== Mapk13 (mitogen-activated protein kinase) in Rattus norvegicus ==

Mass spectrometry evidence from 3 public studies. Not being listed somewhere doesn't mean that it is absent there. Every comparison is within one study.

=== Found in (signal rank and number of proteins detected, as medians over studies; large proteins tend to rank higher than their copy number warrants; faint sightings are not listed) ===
* INS-1E cells	rank 1200 of 10000 (1 study)
* Sertoli cells	rank 2600 of 4400 (1 study)

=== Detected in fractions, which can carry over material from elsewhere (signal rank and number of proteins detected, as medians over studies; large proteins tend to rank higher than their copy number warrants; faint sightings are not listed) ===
* INS-1E cells, cytoplasm	rank 670 of 6800 (1 study)

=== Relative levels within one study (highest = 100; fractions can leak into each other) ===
* fractions of INS-1E cells: cytoplasm 100, whole 35, membranes 6, nucleus 6

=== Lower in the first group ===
* colonic epithelial cells isolated from male Wistar Munich rats | bile acid diet (1% w/w, 10 days) vs control diet | 1.3× (n=5)

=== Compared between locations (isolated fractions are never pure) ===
* Rattus norvegicus INS-1E cells | cytoplasm vs total lysate | 2.1× higher (n=3)
* Rattus norvegicus INS-1E cells | membrane fraction vs total lysate | 6.8× lower (n=3)
* Rattus norvegicus INS-1E cells | nucleus vs total lysate | 6× lower (n=3)